# I79_020378 Ras-related protein Rab-6A, Cricetulus griseus

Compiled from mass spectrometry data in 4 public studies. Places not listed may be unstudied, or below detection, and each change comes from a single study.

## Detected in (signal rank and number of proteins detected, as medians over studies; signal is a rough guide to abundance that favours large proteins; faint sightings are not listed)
CHO-K1GS cells  no. 1400 of 4700 (1 study)
CHO-K1 cells  no. 1500 of 5000 (2 studies, 1300 to 1800)

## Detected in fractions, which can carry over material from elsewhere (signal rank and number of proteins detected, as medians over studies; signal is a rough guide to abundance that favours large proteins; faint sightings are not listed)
CHO cells, culture medium  no. 410 of 1400 (1 study)
CHO cells, subcellular fractions pooled  no. 990 of 4600 (1 study)